DEAD-box ATP-dependent RNA helicase 10 (RH10), Arabidopsis thaliana

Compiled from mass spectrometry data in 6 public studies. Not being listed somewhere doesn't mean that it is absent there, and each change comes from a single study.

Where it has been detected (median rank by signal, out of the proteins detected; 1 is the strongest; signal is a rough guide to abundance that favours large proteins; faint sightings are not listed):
- root [rank 4100 of 7600 (3 studies, 3000 to 5300)]

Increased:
- phosphate vs phosphate-starved — Arabidopsis thaliana suspension cell cultures — 2.3× (n=4)
- imbibed (48 h) vs after-ripened seeds, monosomal fraction — seeds of Arabidopsis thaliana accession Col-0 — 5.2× (n=3)
- 48 h phosphate resupply vs continued phosphate starvation — shoots of Arabidopsis thaliana seedlings — 6.2× (n=4)

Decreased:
- Cvi-0 vs Col-0, imbibed seeds, monosomal fraction — seeds of Arabidopsis thaliana accession Cvi-0 vs seeds of Arabidopsis thaliana accession Col-0 — 4.6× (n=3)
- nitrogen starvation vs control with nitrogen, in atg5 knockout — Arabidopsis thaliana plants — quantified only in atg5 control (n=4)